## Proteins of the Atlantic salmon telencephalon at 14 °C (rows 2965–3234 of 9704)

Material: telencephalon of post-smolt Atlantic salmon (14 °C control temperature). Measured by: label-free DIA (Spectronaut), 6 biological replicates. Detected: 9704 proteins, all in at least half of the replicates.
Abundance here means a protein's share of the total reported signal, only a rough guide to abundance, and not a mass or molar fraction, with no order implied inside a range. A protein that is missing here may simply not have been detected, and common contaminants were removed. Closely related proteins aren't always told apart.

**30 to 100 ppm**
gene	accession	name
aaas	A0A1S3MD80	Aladin
ABCE1	B5X0Q5	ATP-binding cassette sub-family E member 1
abhd10	A0A1S3NID3	Mycophenolic acid acyl-glucuronide esterase, mitochondrial
ap3m1	A0A1S3RPZ7	AP-3 complex subunit mu-1 isoform X1
APOA4	B5X8U6	Apolipoprotein A-IV
AR2BP	B5XGI3	ADP-ribosylation factor-like protein 2-binding protein
ARC1B	C0HBR6	Actin-related protein 2/3 complex subunit
ATG5	C0HB55	Autophagy protein 5
BMCC1	B5X133	BNIP2 motif-containing molecule at the C-terminal region 1
catip	A0A1S3LZU7	Ciliogenesis-associated TTC17-interacting protein
clstn1	A0A1S3MDG8	Calsyntenin-1 isoform X1
CO7	B5X0R1	Complement component C7
COPZ1	B5X5K5	Coatomer subunit zeta
CSN8	B9ELQ8	COP9 signalosome complex subunit 8
dlg1	A0A1S3KK97	Disks large homolog 1 isoform X1
DLRB2	B5XG89	Dynein light chain roadblock
G3BP2	B5X4A8	Ras GTPase-activating protein-binding protein 1
hdhd3	A0A1S3P6V1	Haloacid dehalogenase-like hydrolase domain-containing protein 3
hnrh3	A0A1S3SRZ7	Heterogeneous nuclear ribonucleoprotein H3 isoform X1
ift74	A0A1S3LV62	Intraflagellar transport protein 74 homolog isoform X1
kiaa1468	A0A1S3NBI4	LisH domain and HEAT repeat-containing protein KIAA1468 homolog isoform X1
kif3a	A0A1S3RQZ5	Kinesin-like protein
LIN7B	B9EQ44	Protein lin-7 homolog
LOC100380722	A0A1S3P982	Exocyst complex component 2
LOC106560291	A0A1S3KIW2	Growth hormone-inducible transmembrane protein-like
LOC106561717	A0A1S3KS11	Tyrosine-protein kinase
LOC106563942	A0A1S3L336	Phosphatidylinositol transfer protein alpha isoform-like
LOC106565579	A0A1S3LBJ3	C-type lectin domain-containing protein
LOC106567646	A0A1S3LP95	Opioid-binding protein/cell adhesion molecule-like isoform X1
LOC106567838	A0A1S3LQ37	Rho GTPase-activating protein 35-like isoform X1
LOC106567968	A0A1S3LS03	aminoacyl-tRNA hydrolase
LOC106568192	A0A1S3LS69	Serine/arginine-rich splicing factor 9-like
LOC106569207	A0A1S3LYP4	Solute carrier family 12 member 7-like isoform X1
LOC106570075	A0A1S3M2P9	dolichyl-diphosphooligosaccharide--protein glycotransferase
LOC106571112	A0A1S3M7W0	non-specific serine/threonine protein kinase
LOC106571414	A0A1S3M9T7	Vacuolar protein sorting-associated protein VTA1 homolog
LOC106572186	A0A1S3MEU2	Agrin
LOC106572516	A0A1S3MGB0	Transcription factor CP2 isoform X1
LOC106572915	A0A1S3MIS7	Transcription elongation factor
LOC106576421	A0A1S3N0V7	Tubby-like protein
LOC106576473	A0A1S3N1F0	Eukaryotic translation initiation factor 4 gamma 1-like
LOC106576856	A0A1S3N2V7	Protein O-GlcNAcase-like isoform X1
LOC106579452	A0A1S3NHG2	SH3 domain-containing kinase-binding protein 1-like isoform X1
LOC106580258	A0A1S3NMW8	DENN domain-containing protein 4B-like isoform X1
LOC106580487	A0A1S3NNR9	Armadillo repeat protein deleted in velo-cardio-facial syndrome-like
LOC106581121	A0A1S3NSH8	Uncharacterized protein isoform X1
LOC106581533	A0A1S3NUN9	T-lymphoma invasion and metastasis-inducing protein 1-like
LOC106582848	A0A1S3P2T2	Contactin-3-like isoform X1
LOC106583224	A0A1S3P4R1	GTP-binding protein Rheb
LOC106584323	A0A1S3PBB6	Calreticulin
LOC106584339	A0A1S3PBH0	Retinal Mueller cells isomerohydrolase isoform X1
LOC106584340	A0A1S3PBI7	Leucine-rich repeat-containing protein 7-like isoform X1
LOC106585457	A0A1S3PHS4	Prostaglandin E synthase 2
LOC106587249	A0A1S3PUP9	Methylmalonyl-CoA epimerase, mitochondrial-like isoform X1
LOC106587731	A0A1S3PVW0	Homer protein homolog 2-like
LOC106589328	A0A1S3Q3T7	Vesicle transport through interaction with t-SNAREs homolog 1A-like isoform X1
LOC106592084	A0A1S3QFS6	Uncharacterized protein LOC106592084
LOC106592451	A0A1S3QGX6	Cytoplasmic dynein 1 intermediate chain 1-like isoform X1
LOC106594438	A0A1S3QNJ0	MAGUK p55 subfamily member 6-like
LOC106594880	A0A1S3QQR7	Potassium voltage-gated channel subfamily A member 2-like
LOC106599073	A0A1S3R1K9	Fascin-like
LOC106599337	A0A1S3R1H5	Disks large-associated protein 1-like isoform X1
LOC106600497	A0A1S3R6J6	ATP-sensitive inward rectifier potassium channel 10-like isoform X1
LOC106600755	A0A1S3R6T1	Serine/threonine-protein kinase TAO2-like isoform X1
LOC106600878	A0A1S3R6U9	Protein FAM171A2-like
LOC106602719	A0A1S3RGW1	RNA helicase
LOC106603048	A0A1S3RHE6	Matrin-3-like
LOC106603834	A0A1S3RMC9	Solute carrier family 22 member 5-like isoform X1
LOC106604026	A0A1S3RNJ2	Neurobeachin-like
LOC106604950	A0A1S3RTF3	Stress-70 protein, mitochondrial
LOC106605401	A0A1S3RW26	Valine--tRNA ligase
LOC106606097	A0A1S3S0N2	RNA-binding protein cabeza-like
LOC106606674	A0A1S3S263	Neuronal pentraxin-2-like
LOC106608928	A0A1S3SE57	Phosphatidylinositol-3,5-bisphosphate 3-phosphatase
LOC106609848	A0A1S3SJ27	Cullin-associated NEDD8-dissociated protein 1-like
LOC106611847	A0A1S3SUA1	Protocadherin alpha-8-like
LOC106611852	A0A1S3SUB9	Protocadherin gamma-A11-like
LOC106612448	A0A1S3SXI2	Cullin-3-like isoform X1
LOC106612594	A0A1S3SYE1	SUMO-activating enzyme subunit 1-like
LOC106613164	A0A1S3T215	Ephexin-1-like isoform X1
MECR	B5X9B1	Trans-2-enoyl-CoA reductase, mitochondrial
mtor	A0A1S3MEK7	Serine/threonine-protein kinase TOR
npm	A0A1S3KZD4	Nucleophosmin
PGTA	B5X467	Geranylgeranyl transferase type-2 subunit alpha
ppm1f	A0A1S3PKE5	Protein phosphatase 1F
txndc9	B5DGA5	ATP binding protein associated with cell differentiation
WDR68	B5X363	DDB1- and CUL4-associated factor 7-like

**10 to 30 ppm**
symbol	accession	description
ACPM	B5XB34	Acyl carrier protein
acyp1	A0A1S3SPT5	Acylphosphatase
AKTS1	C0HAV4	Proline-rich AKT1 substrate 1
ankrd34c	A0A1S3KNW7	Ankyrin repeat domain-containing protein 34C
ARL9	C0H8B7	ADP-ribosylation factor-like protein 9
ARP3	C0HBE5	Actin-related protein 3
ATG3	B9EN22	Ubiquitin-like-conjugating enzyme ATG3
bhmt	B5DGE7	Betaine--homocysteine S-methyltransferase 1
BROX	B5X0Z6	BRO1 domain-containing protein BROX
calub	B5X4E0	Calumenin-B
CGL	B5X1V6	Cystathionine gamma-lyase
cmbl	A0A1S3QB19	Carboxymethylenebutenolidase homolog
COPB	B5X3S5	Coatomer subunit beta
CYBP	B5X9E1	Calcyclin-binding protein
ddx46	A0A1S3RPU8	RNA helicase
dr1	A0A1S3KJU5	Protein Dr1
EI2BB	B5X5X5	Translation initiation factor eIF-2B subunit beta
eif3h	B5RI54	Eukaryotic translation initiation factor 3 subunit H
ensa	B5XE27	Alpha-endosulfine
EPD	B5X393	Ependymin
ERF3B	B5X2S5	Eukaryotic peptide chain release factor GTP-binding subunit ERF3B
ETFD	B5X4B2	Electron transfer flavoprotein-ubiquinone oxidoreductase
FACE1	B5X2C2	CAAX prenyl protease
fam98b	A0A1S3RBK8	Protein FAM98B
fuca1	A0A1S3Q4G5	Alpha-L-fucosidase
get4	A0MT11	Golgi to ER traffic protein 4 homolog
gfm1	A0A1S3SXS3	Elongation factor G, mitochondrial
gmpaa	A0A1S3PLD3	Mannose-1-phosphate guanyltransferase alpha-A isoform X1
HDDC3	B5XA02	Guanosine-3',5'-bis(Diphosphate) 3'-pyrophosphohydrolase MESH1-like
HMGT	C0HBP8	High mobility group-T protein
katnal1	A0A1S3L2Q2	Katanin p60 ATPase-containing subunit A1
KGUA	B5X4R6	guanylate kinase
LANC2	B5X1R3	LanC-like protein 2
LOC100196534	A0A1S3MVB3	N-chimaerin isoform X1
LOC100380760	A0A1S3S881	Band 4.1-like protein 2 isoform X1
LOC100380782	A0A1S3L7D4	Acyl-coenzyme A oxidase
LOC106561063	A0A1S3KNA7	Switch-associated protein 70-like isoform X1
LOC106561595	A0A1S3KRG4	Kinesin-like protein KIF21A isoform X1
LOC106561774	A0A1S3KRZ3	Disintegrin and metalloproteinase domain-containing protein 10-like
LOC106561944	A0A1S3KT40	Lysosomal acid phosphatase-like isoform X1
LOC106562157	A0A1S3KVI5	IST1 homolog
LOC106563091	A0A1S3KYZ1	G protein-coupled receptor kinase
LOC106563127	A0A1S3KYP4	alpha-1,2-Mannosidase
LOC106563875	A0A1S3L409	Protocadherin-16-like
LOC106564358	A0A1S3L4J4	Protein O-GlcNAcase-like
LOC106564476	A0A1S3L6D8	Leucine-rich repeat protein SHOC-2-like
LOC106564657	A0A1S3L5R2	Mitochondrial Rho GTPase
LOC106564807	A0A1S3L898	Inactive tyrosine-protein kinase 7-like
LOC106565061	A0A1S3L866	Dystroglycan 1
LOC106565256	A0A1S3L9J8	aminoacyl-tRNA hydrolase
LOC106565454	A0A1S3LC74	Hamartin-like
LOC106565576	A0A1S3LBI7	Metabotropic glutamate receptor 3
LOC106565784	A0A1S3LCT4	Protein NDRG3-like isoform X1
LOC106566209	A0A1S3LF31	Poly(RC)-binding protein 2-like isoform X1
LOC106566469	A0A1S3LGQ2	Minor histocompatibility antigen H13-like isoform X1
LOC106566692	A0A1S3LHZ2	Charged multivesicular body protein 4b-like
LOC106566958	A0A1S3LJP9	Protein RER1
LOC106566976	A0A1S3LJY8	Plexin-B1-like
LOC106567177	A0A1S3LL06	Coenzyme Q-binding protein COQ10 homolog A, mitochondrial-like isoform X1
LOC106567724	A0A1S3LQG9	Tenascin-like isoform X1
LOC106568674	A0A1S3LVS0	Acetyl-CoA carboxylase kinase
LOC106568831	A0A1S3LWN9	Pitrilysin metalloproteinase 1
LOC106568872	A0A1S3LWX2	Carbonic anhydrase-related protein-like isoform X1
LOC106569165	A0A1S3LXV6	Desmoplakin-like isoform X1
LOC106570209	A0A1S3M3Y0	Lanosterol 14-alpha demethylase-like
LOC106570245	A0A1S3M3N3	AT-rich interactive domain-containing protein 1A-like isoform X1
LOC106570631	A0A1S3M5W7	Programmed cell death 6-interacting protein-like
LOC106570689	A0A1S3M635	MARCKS-related protein-like
LOC106570862	A0A1S3M6L2	Carnitine O-acetyltransferase-like
LOC106571806	A0A1S3MC39	Wiskott-Aldrich syndrome protein family member
LOC106571892	A0A1S3MCG6	FYVE, RhoGEF and PH domain-containing protein 3-like isoform X1
LOC106572338	A0A1S3MF97	small monomeric GTPase
LOC106572556	A0A1S3MHF2	RNA helicase
LOC106572839	A0A1S3MI06	Pyridoxal phosphate homeostasis protein
LOC106572896	A0A1S3MIB4	AMP deaminase
LOC106573487	A0A1S3MLQ0	Ras-specific guanine nucleotide-releasing factor 1-like
LOC106573579	A0A1S3MM00	Phospholipid hydroperoxide glutathione peroxidase, mitochondrial-like isoform X1
LOC106574295	A0A1S3MQZ8	Basic leucine zipper and W2 domain-containing protein 1-A-like
LOC106574469	A0A1S3MRN0	Neutral cholesterol ester hydrolase 1-like
LOC106574620	A0A1S3MSF5	phosphatidylinositol-3,4-bisphosphate 4-phosphatase
LOC106574842	A0A1S3MTJ4	Copine-4 isoform X1
LOC106575109	A0A1S3MUE0	Myosin-10-like
LOC106575478	A0A1S3MXJ1	Mitotic checkpoint protein BUB3 isoform X1
LOC106576417	A0A1S3N0P5	Serine/threonine-protein kinase 38-like
LOC106576812	A0A1S3N325	Transmembrane 9 superfamily member
LOC106576820	A0A1S3N335	Sphingosine-1-phosphate lyase 1-like
LOC106576878	A0A1S3N308	Erlin-1
LOC106577117	A0A1S3N4M6	PrdX deacylase domain-containing protein 1
LOC106577431	A0A1S3N740	Short/branched chain specific acyl-CoA dehydrogenase, mitochondrial-like
LOC106577859	A0A1S3N8D0	Ras and Rab interactor 2-like isoform X1
LOC106578150	A0A1S3QKC6	Acidic leucine-rich nuclear phosphoprotein 32 family member
LOC106578452	A0A1S3NB96	Protein-serine/threonine kinase
LOC106578615	A0A1S3NC93	Receptor-type tyrosine-protein phosphatase N2-like isoform X1
LOC106579465	A0A1S3NHE5	Pyruvate dehydrogenase E1 component subunit alpha
LOC106579550	A0A1S3NHZ7	ER membrane protein complex subunit 9-like isoform X1
LOC106579759	A0A1S3NJ03	Glycogenin-1-like
LOC106580758	A0A1S3NQV0	A-kinase anchor protein 12-like
LOC106580937	A0A1S3NRC3	Alpha-2-macroglobulin-like
LOC106581602	A0A1S3NUX5	Nectin-1-like
LOC106581673	A0A1S3NVB6	COP9 signalosome complex subunit 8
LOC106581836	A0A1S3NWE1	ubiquitinyl hydrolase 1
LOC106582233	A0A1S3NYX0	Serine/arginine repetitive matrix protein 1-like
LOC106582245	A0A1S3NZ88	Succinate--CoA ligase
LOC106582368	A0A1S3NZV1	Ras-related protein Rab-5B-like
LOC106582521	A0A1S3P0V7	Receptor-type tyrosine-protein phosphatase-like N
LOC106582647	A0A1S3P190	Ubiquinol-cytochrome-c reductase complex assembly factor 1
LOC106582842	A0A1S3P2R4	Protein argonaute-3
LOC106582918	A0A1S3P342	Cytochrome b-c1 complex subunit 1, mitochondrial-like
LOC106583397	A0A1S3P5W0	Butyrophilin-like protein 2 isoform X1
LOC106583746	A0A1S3P827	Dedicator of cytokinesis protein 3-like isoform X1
LOC106584329	A0A1S3PBE8	FAS-associated factor 1-like isoform X1
LOC106584742	A0A1S3PDK0	Guanine nucleotide-binding protein subunit beta-5-like
LOC106585130	A0A1S3PFT2	Secreted frizzled-related protein 1-like
LOC106585293	A0A1S3PGV4	Vacuolar protein sorting-associated protein 33A-like
LOC106585458	A0A1S3PHM5	SWI/SNF-related matrix-associated actin-dependent regulator of chromatin subfamily B member 1
LOC106585555	A0A1S3PJ16	Glial fibrillary acidic protein-like
LOC106585991	A0A1S3PKN1	Transducin-like enhancer protein 4
LOC106586477	A0A1S3PNP4	Mitogen-activated protein kinase kinase kinase kinase 4-like isoform X1
LOC106587676	A0A1S3PX09	Talin-2-like
LOC106588160	A0A1S3PYP7	26S proteasome non-ATPase regulatory subunit 4
LOC106588177	A0A1S3PXK9	Sorting nexin-27-like isoform X1
LOC106588311	A0A1S3PY44	Brevican core protein-like isoform X1
LOC106588346	A0A1S3PZR7	RNA helicase
LOC106588484	A0A1S3PZB2	palmitoyl-protein hydrolase
LOC106590274	A0A1S3Q9B2	Microtubule-associated protein
LOC106591262	A0A1S3QEV1	Uncharacterized protein isoform X1
LOC106592102	A0A1S3QFV0	WD repeat domain phosphoinositide-interacting protein 2
LOC106593481	A0A1S3QJW3	AP complex subunit sigma
LOC106594301	A0A1S3QME6	ADP-ribosylation factor GTPase-activating protein 2-like isoform X1
LOC106596897	A0A1S3QUQ2	collagen alpha-1(XI) chain-like
LOC106597238	A0A1S3QVJ7	Huntingtin-like
LOC106599044	A0A1S3QZN5	Protein bassoon-like
LOC106599563	A0A1S3R1U4	Serotransferrin-1-like
LOC106600722	A0A1S3R7P0	Serine/threonine-protein phosphatase
LOC106601690	A0A1S3S2Q2	GTP-binding protein 1-like isoform X1
LOC106602440	A0A1S3REK1	Calmin-like
LOC106602516	A0A1S3RFL1	Ubiquitin-like modifier-activating enzyme 6
LOC106603207	A0A1S3RI83	Neuroligin-2-like isoform X1
LOC106603450	A0A1S3RLF8	Rab GTPase-binding effector protein 1-like isoform X1
LOC106603861	A0A1S3RNZ5	BTB/POZ domain-containing protein KCTD16-like
LOC106603903	A0A1S3RMU6	C-terminal-binding protein 1-like isoform X1
LOC106604381	A0A1S3RRG8	Neutral alpha-glucosidase AB-like isoform X1
LOC106607642	A0A1S3S7E9	creatine kinase
LOC106608952	A0A1S3SEA5	Mannose-P-dolichol utilization defect 1 protein homolog
LOC106609054	A0A1S3SEW1	Phosphatidylinositol-binding clathrin assembly protein-like isoform X1
LOC106609435	A0A1S3SHE6	UPF0577 protein KIAA1324-like
LOC106609967	A0A1S3SJJ6	Ribosomal protein S6 kinase
LOC106610627	A0A1S3SMF5	Ena/VASP-like protein isoform X1
LOC106610665	A0A1S3SMR7	MAM domain-containing glycosylphosphatidylinositol anchor protein 2-like isoform X1
LOC106610781	A0A1S3SNA7	Kelch repeat and BTB domain-containing protein 11-like
LOC106610886	A0A1S3SNV0	Cytosolic 5'-nucleotidase 1A-like isoform X1
LOC106610994	A0A1S3SPI3	Charged multivesicular body protein 3
LOC106612430	A0A1S3SXE7	hexokinase
LOC106612439	A0A1S3SXH2	High mobility group-T protein-like isoform X1
nat9	B5DGE4	N-acetyltransferase 9
NDRG1	B5X489	NDRG1
NDUB2	B9EL27	NADH dehydrogenase [ubiquinone] 1 beta subcomplex subunit 2, mitochondrial
NDUV2	B5X858	NADH dehydrogenase [ubiquinone] flavoprotein 2, mitochondrial
nemf	A0A1S3SM68	Nuclear export mediator factor NEMF isoform X1
PFD6	B5XFC5	Prefoldin subunit 6
PGRC1	B9EL32	Membrane-associated progesterone receptor component 1
PHKG2	B5X389	phosphorylase kinase
pip4k2a	A0A1S3QAV5	Phosphatidylinositol 5-phosphate 4-kinase type-2 alpha
pla2g6	A0A1S3QDT1	phospholipase A2
prune	A0A1S3S0I1	Protein prune homolog isoform X1
PSA2	B5X5N7	Proteasome subunit alpha type
psmd5	A0A1S3KKW8	26S proteasome non-ATPase regulatory subunit 5
PSMG1	B5X449	Proteasome assembly chaperone 1
rab5a1	B5DFU8	Member RAS oncogene family
rbm8a	B5DGI7	RNA-binding protein 8A
RM11	B5XDN6	60S ribosomal protein L12
rpl3l	B5DGC3	60S ribosomal protein L3-like
rps7	P47839	Small ribosomal subunit protein eS7
scp2	A0A1S3M0N8	Sterol carrier protein 2
SPCS2	B5XE38	Signal peptidase complex subunit 2
stxbp5l	A0A1S3NW50	Syntaxin-binding protein 5-like isoform X1
tjp1	A0A1S3PDQ0	Tight junction protein ZO-1 isoform X1
TR112	B5XBY1	Multifunctional methyltransferase subunit TRM112-like protein
TWF1	B5X2M7	Twinfilin-1
UPP1	B5X227	Uridine phosphorylase
VIAAT	C0H9B2	Vesicular inhibitory amino acid transporter
vps51	A0A1S3L0D8	Vacuolar protein sorting-associated protein 51 homolog
wars2	A0A1S3PPC3	tryptophan--tRNA ligase